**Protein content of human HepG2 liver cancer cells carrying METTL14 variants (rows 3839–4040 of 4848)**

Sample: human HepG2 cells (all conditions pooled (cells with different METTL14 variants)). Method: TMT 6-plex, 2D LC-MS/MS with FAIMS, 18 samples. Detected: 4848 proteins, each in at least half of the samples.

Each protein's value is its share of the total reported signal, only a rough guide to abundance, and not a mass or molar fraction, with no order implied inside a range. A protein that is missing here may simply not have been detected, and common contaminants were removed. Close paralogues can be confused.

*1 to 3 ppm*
AATF (Protein AATF); ABCB7 (Iron-sulfur clusters transporter ABCB7, mitochondrial); ABCC6 (ATP-binding cassette sub-family C member 6); ABHD11 (sn-1-specific diacylglycerol lipase ABHD11); ABITRAM (Protein Abitram); ABRACL (Costars family protein ABRACL); ADAM17 (Disintegrin and metalloproteinase domain-containing protein 17); ADNP (Activity-dependent neuroprotector homeobox protein); AFG1L (AFG1-like ATPase); AGO2 (Protein argonaute-2); AMN (Protein amnionless); ANK2 (Ankyrin-2); ANKMY2 (Ankyrin repeat and MYND domain-containing protein 2); ANKRD52 (Serine/threonine-protein phosphatase 6 regulatory ankyrin repeat subunit C); AP1S2 (AP-1 complex subunit sigma-2); AP4E1 (AP-4 complex subunit epsilon-1); ARHGEF40 (Rho guanine nucleotide exchange factor 40); ASF1B (Histone chaperone ASF1B); ATP2B3 (Plasma membrane calcium-transporting ATPase 3); AURKA (Aurora kinase A); BHMT2 (S-methylmethionine--homocysteine S-methyltransferase BHMT2); BLOC1S1 (Biogenesis of lysosome-related organelles complex 1 subunit 1); BLTP3A (Bridge-like lipid transfer protein family member 3A); C19orf25 (UPF0449 protein C19orf25); CACFD1 (Calcium channel flower homolog); CAPN2 (Calpain-2 catalytic subunit); CASP10 (Caspase-10); CASP4 (Caspase-4); CCDC117 (Coiled-coil domain-containing protein 117).
CCZ1/CCZ1B (Vacuolar fusion protein CCZ1 homolog); CDIPT (CDP-diacylglycerol--inositol 3-phosphatidyltransferase); CDKN2AIP (CDKN2A-interacting protein); CHCHD5 (Coiled-coil-helix-coiled-coil-helix domain-containing protein 5); CHURC1 (Protein Churchill); CKS2 (Cyclin-dependent kinases regulatory subunit 2); CLTCL1 (Clathrin heavy chain 2); CMTM4 (CKLF-like MARVEL transmembrane domain-containing protein 4); CNOT3 (CCR4-NOT transcription complex subunit 3); CNOT7 (CCR4-NOT transcription complex subunit 7); COL4A1/COL4A5 (Collagen alpha-1(IV) chain); COMMD5 (COMM domain-containing protein 5); CRTC1 (CREB-regulated transcription coactivator 1); CYBC1 (Cytochrome b-245 chaperone 1); DDX55 (ATP-dependent RNA helicase DDX55); DDX59 (Probable ATP-dependent RNA helicase DDX59); DGCR8 (Microprocessor complex subunit DGCR8); DNASE2 (Deoxyribonuclease-2-alpha); DTNA (Dystrobrevin alpha); EIF1B (Eukaryotic translation initiation factor 1b); EIF2AK4 (eIF-2-alpha kinase GCN2); ELP6 (Elongator complex protein 6); EMC8 (ER membrane protein complex subunit 8); ENDOG (Endonuclease G, mitochondrial); ENTPD2 (Ectonucleoside triphosphate diphosphohydrolase 2); EOGT (EGF domain-specific O-linked N-acetylglucosamine transferase); ERP27 (Endoplasmic reticulum resident protein 27); FAM114A2 (Protein FAM114A2); FAM50A (Protein FAM50A).
FAM83D (Protein FAM83D); FBXO30 (F-box only protein 30); FHIP2A (FHF complex subunit HOOK interacting protein 2A); FNBP1L (Formin-binding protein 1-like); FOXRED2 (FAD-dependent oxidoreductase domain-containing protein 2); GEMIN8 (Gem-associated protein 8); GGA1 (ADP-ribosylation factor-binding protein GGA1); GIT1 (ARF GTPase-activating protein GIT1); GIT2 (ARF GTPase-activating protein GIT2); GLT8D1 (Glycosyltransferase 8 domain-containing protein 1); GNG10 (Guanine nucleotide-binding protein G(I)/G(S)/G(O) subunit gamma-10); GNG4 (Guanine nucleotide-binding protein G(I)/G(S)/G(O) subunit gamma-4); GNPDA2 (Glucosamine-6-phosphate deaminase 2); GOLM2 (Protein GOLM2); GPN1 (GPN-loop GTPase 1); GPR89B/GPR89A (Golgi pH regulator B); GSKIP (GSK3B-interacting protein); GTF3C3 (General transcription factor 3C polypeptide 3); HAUS1 (HAUS augmin-like complex subunit 1); HDAC3 (Histone deacetylase 3); HERC4 (Probable E3 ubiquitin-protein ligase HERC4); HYCC1 (Hyccin); IGF1R (Insulin-like growth factor 1 receptor); IKBKG (NF-kappa-B essential modulator); INPP5A (Inositol polyphosphate-5-phosphatase A); IPO13 (Importin-13); IRAK1 (Interleukin-1 receptor-associated kinase 1); IRF2BP1 (Interferon regulatory factor 2-binding protein 1); ITSN2 (Intersectin-2).
KCMF1 (E3 ubiquitin-protein ligase KCMF1); KDM8 (Bifunctional peptidase and arginyl-hydroxylase JMJD5); KDSR (3-ketodihydrosphingosine reductase); KIF1C (Kinesin-like protein KIF1C); KLC2 (Kinesin light chain 2); KLHL22 (Kelch-like protein 22); LDLR (Low-density lipoprotein receptor); LSG1 (Large subunit GTPase 1 homolog); MAL2 (Protein MAL2); MAP3K2 (Mitogen-activated protein kinase kinase kinase 2); MAP3K7 (Mitogen-activated protein kinase kinase kinase 7); MCEE (Methylmalonyl-CoA epimerase, mitochondrial); MICOS13 (MICOS complex subunit MIC13); MLH1 (DNA mismatch repair protein Mlh1); MOB2 (MOB kinase activator 2); MRPS18A (Large ribosomal subunit protein mL66); MTMR12 (Myotubularin-related protein 12); MTMR2 (Phosphatidylinositol-3,5-bisphosphate 3-phosphatase MTMR2); MTR (Methionine synthase); MYO5C (Unconventional myosin-Vc); NADK (NAD kinase); NCK2 (Cytoplasmic protein NCK2); NCOR1 (Nuclear receptor corepressor 1); NDUFAF4 (NADH dehydrogenase [ubiquinone] 1 alpha subcomplex assembly factor 4); NMD3 (60S ribosomal export protein NMD3); NXT2/NXT1 (NTF2-related export protein 2); OGFOD2 (2-oxoglutarate and iron-dependent oxygenase domain-containing protein 2); OSBPL2 (Oxysterol-binding protein-related protein 2); PALS1 (Protein PALS1).
PARP4 (Protein mono-ADP-ribosyltransferase PARP4); PDLIM7 (PDZ and LIM domain protein 7); PEX5 (Peroxisomal targeting signal 1 receptor); PHF10 (PHD finger protein 10); PLSCR1 (Phospholipid scramblase 1); PLXND1 (Plexin-D1); POLA2 (DNA polymerase alpha subunit B); POLR1E (DNA-directed RNA polymerase I subunit RPA49); POLR2I (DNA-directed RNA polymerase II subunit RPB9); POLR3C (DNA-directed RNA polymerase III subunit RPC3); PPOX (Protoporphyrinogen oxidase); PRMT7 (Protein arginine N-methyltransferase 7); PRODH2 (Hydroxyproline dehydrogenase); PRPF38A (Pre-mRNA-splicing factor 38A); PSMG4 (Proteasome assembly chaperone 4); Q6ZSR9 (Uncharacterized protein FLJ45252); RALGPS2 (Ras-specific guanine nucleotide-releasing factor RalGPS2); RANBP10 (Ran-binding protein 10); RDH10 (Retinol dehydrogenase 10); REL (Proto-oncogene c-Rel); RIF1 (Telomere-associated protein RIF1); RNF149 (E3 ubiquitin-protein ligase RNF149); RPP38 (Ribonuclease P protein subunit p38); RRAGC/RRAGD (Ras-related GTP-binding protein C); RTF2 (Replication termination factor 2); RTL8A/RTL8B (Retrotransposon Gag-like protein 8A); RWDD4 (RWD domain-containing protein 4); SBNO1 (Protein strawberry notch homolog 1); SEC11C (Signal peptidase complex catalytic subunit SEC11C).
SETD2 (Histone-lysine N-methyltransferase SETD2); SFSWAP (Splicing factor, suppressor of white-apricot homolog); SH3BP4 (SH3 domain-binding protein 4); SHARPIN (Sharpin); SIN3A (Paired amphipathic helix protein Sin3a); SLBP (Histone RNA hairpin-binding protein); SLC35A1 (CMP-sialic acid transporter); SLC37A4 (Glucose-6-phosphate exchanger SLC37A4); SLC44A1 (Choline transporter-like protein 1); SMAP1 (Stromal membrane-associated protein 1); SMARCE1 (SWI/SNF-related matrix-associated actin-dependent regulator of chromatin subfamily E member 1); SNED1 (Sushi, nidogen and EGF-like domain-containing protein 1); SNX24 (Sorting nexin-24); SON (Protein SON); SPART (Spartin); SPP1 (Osteopontin); SUGP2 (SURP and G-patch domain-containing protein 2); SYNE1 (Nesprin-1); SYNRG (Synergin gamma); TAF7 (Transcription initiation factor TFIID subunit 7); TCEAL4 (Transcription elongation factor A protein-like 4); TCF25 (Ribosome quality control complex subunit TCF25); TESC (Calcineurin B homologous protein 3); THEM4 (Acyl-coenzyme A thioesterase THEM4); THOC1 (THO complex subunit 1); TLE3 (Transducin-like enhancer protein 3); TMCO6 (Transmembrane and coiled-coil domain-containing protein 6); TMEM120A (Transmembrane protein 120A); TMEM51 (Transmembrane protein 51).
TMLHE (Trimethyllysine dioxygenase, mitochondrial); TMPO (Lamina-associated polypeptide 2, isoform alpha); TRAPPC2L (Trafficking protein particle complex subunit 2-like protein); TRIM56 (E3 ubiquitin-protein ligase TRIM56); TRIM65 (E3 ubiquitin-protein ligase TRIM65); TRMT61B (tRNA (adenine(58)-N(1))-methyltransferase, mitochondrial); TTL (Tubulin--tyrosine ligase); TUBGCP3 (Gamma-tubulin complex component 3); TXNDC11 (Thioredoxin domain-containing protein 11); UBE2T (Ubiquitin-conjugating enzyme E2 T); UCKL1 (Uridine-cytidine kinase-like 1); UQCR10 (Cytochrome b-c1 complex subunit 9); URI1 (Unconventional prefoldin RPB5 interactor 1); USP13 (Ubiquitin carboxyl-terminal hydrolase 13); USP19 (Ubiquitin carboxyl-terminal hydrolase 19); USP4 (Ubiquitin carboxyl-terminal hydrolase 4); UTP25 (U3 small nucleolar RNA-associated protein 25 homolog); VCPIP1 (Deubiquitinating protein VCPIP1); VPS16 (Vacuolar protein sorting-associated protein 16 homolog); VPS33B (Vacuolar protein sorting-associated protein 33B); WDCP (WD repeat and coiled-coil-containing protein); WDR73 (Integrator complex assembly factor WDR73); WNK2 (Serine/threonine-protein kinase WNK2); XPNPEP3 (Xaa-Pro aminopeptidase 3); XRN1 (5'-3' exoribonuclease 1); YBX3 (Y-box-binding protein 3); ZC3H13 (Zinc finger CCCH domain-containing protein 13); ZC3H14 (Zinc finger CCCH domain-containing protein 14).